Title: Leucine rich adaptor protein 1 (Lurap1) in Mus musculus [Q9D6I9]

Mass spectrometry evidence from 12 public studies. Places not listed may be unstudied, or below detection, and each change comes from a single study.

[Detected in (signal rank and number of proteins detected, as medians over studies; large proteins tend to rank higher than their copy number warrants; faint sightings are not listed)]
• primary neurons — rank 4300 of 9200 (1 study)
• cerebellum — rank 3700 of 6300 (2 studies, 2800 to 4500)
• hypothalamus — rank 4200 of 7100 (2 studies, 3700 to 4700)
• cerebral cortex — rank 4900 of 7500 (2 studies, 4200 to 5600)
• brain — rank 5500 of 8900 (4 studies, 4500 to 6300)

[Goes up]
• brain of C57BL/6J mice; 4 weeks vs 1 week of age: 1.9-fold (n=9)